Bacillus subtilis sat (Sulfate adenylyltransferase) [O34764]

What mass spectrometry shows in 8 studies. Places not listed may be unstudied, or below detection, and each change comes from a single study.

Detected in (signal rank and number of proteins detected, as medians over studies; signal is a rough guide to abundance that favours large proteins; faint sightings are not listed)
* pellicle biofilm	#13 of 2500 (1 study)
* cultured cells	#430 of 1700 (4 studies, 100 to 770)

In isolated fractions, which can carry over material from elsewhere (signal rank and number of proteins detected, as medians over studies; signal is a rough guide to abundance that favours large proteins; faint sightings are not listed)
* cultured cells, cytosol	#120 of 930 (2 studies, 56 to 190)

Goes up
* 60 min at 54 °C vs before heat shock, wild type, in Bacillus subtilis cultures grown in LB medium at 37 °C: 5.9x (n=3)
* 30 min at 54 °C vs before heat shock, ymcA deletion, in Bacillus subtilis cultures grown in LB medium at 37 °C: 3x (n=3)
* 60 min at 54 °C vs before heat shock, ymcA deletion, in Bacillus subtilis cultures grown in LB medium at 37 °C: 3.8x (n=3)
* transition phase vs late exponential phase, wild type, in Bacillus subtilis 168 cells grown in LB: 2x (n=4)
* transition phase vs late exponential phase, ymcA deletion, in Bacillus subtilis 168 cells grown in LB: 1.7x (n=4)

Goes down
* 3% ethanol (60 min) vs untreated, in Bacillus subtilis PY79 wild-type cells: 1.7x (n=3)
* 3% ethanol (60 min) vs untreated, in rsbRA/rsbS stop-codon strain, in Bacillus subtilis PY79 cells with stop codons in rsbRA and rsbS and deletion of other stressosome components: quantified only in Stop untreated (n=3)
* ymcA deletion vs wild type, 60 min after shift to 54 °C, in Bacillus subtilis cultures grown in LB medium at 37 °C: 3.4x (n=3)
* ymcA deletion vs wild type, late exponential phase, in Bacillus subtilis 168 cells grown in LB: 3.7x (n=4)
* 20 h vs 8 h of biofilm growth, in pellicle biofilm of Bacillus subtilis NCIB 3610: 3.1x (n=3)
* 32 h vs 8 h of biofilm growth, in pellicle biofilm of Bacillus subtilis NCIB 3610: 3x (n=3)